Title: MMP0076 (TRAM domain-containing protein), Methanococcus maripaludis [Q6M142]

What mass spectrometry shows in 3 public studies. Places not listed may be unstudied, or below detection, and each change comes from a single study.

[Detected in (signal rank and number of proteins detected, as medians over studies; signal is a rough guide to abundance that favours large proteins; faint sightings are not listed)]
- cultured cells (Methanococcus maripaludis with Desulfovibrio vulgaris)	#16 of 3000 (1 study)
- cultured cells	#63 of 730 (3 studies, 4 to 74)

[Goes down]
- syntrophic coculture of Methanococcus maripaludis and Desulfovibrio vulgaris | HR2 coculture sample 300 vs ancestral coculture | 1.6× (n=5)
- syntrophic coculture of Methanococcus maripaludis and Desulfovibrio vulgaris | HR2 coculture sample 1000 vs ancestral coculture | 2.1× (n=5)